Title: Valerylcarnitine

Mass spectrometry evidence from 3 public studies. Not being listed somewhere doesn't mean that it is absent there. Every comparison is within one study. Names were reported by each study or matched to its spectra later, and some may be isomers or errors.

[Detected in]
blood plasma (Homo sapiens); 2 studies
embryo (Danio rerio); 1 study
BT-474 cells (Homo sapiens); 1 study
heart (Mus musculus); 1 study
liver (Mus musculus); 1 study

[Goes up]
liver of adult female NSG mice; Fasnall (1 h) vs control: 2.4-fold (n=3)
liver of adult female NSG mice; Fasnall (6 h) vs control: 1.7-fold (n=3)

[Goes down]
whole zebrafish embryos at 48 h post-fertilization; 5 nM rotenone vs vehicle (DMSO): 1.7-fold (n=3)